## LOC100803824 (AAA domain-containing protein), Glycine max

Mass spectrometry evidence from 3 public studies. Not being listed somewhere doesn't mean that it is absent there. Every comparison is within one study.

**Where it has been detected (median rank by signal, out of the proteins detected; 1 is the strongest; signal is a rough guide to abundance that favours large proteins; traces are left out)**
- leaf (Glycine max with Tetranychus urticae)	no. 280 of 840 (1 study)
- leaf	no. 1700 of 4000 (2 studies, 410 to 2900)

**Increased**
- flooding (2 days) vs non-flooded, in mutant line — roots including hypocotyl of 4-day-old soybean seedlings, flooding-tolerant mutant line — 2.9x (n=3)